## Sus scrofa BNIP3, BCL2/adenovirus E1B 19kDa interacting protein 3

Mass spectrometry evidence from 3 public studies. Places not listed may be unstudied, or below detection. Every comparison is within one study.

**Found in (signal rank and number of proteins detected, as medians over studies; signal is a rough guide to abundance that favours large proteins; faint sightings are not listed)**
• pancreatic ductal organoids | no. 3100 of 8300 (1 study)
• heart left ventricle | no. 2000 of 3500 (1 study)
• right ventricle | no. 3000 of 5000 (1 study)
• left atrium | no. 3100 of 5200 (1 study)
• left ventricle | no. 3100 of 5000 (1 study)
• right atrium | no. 3500 of 5200 (1 study)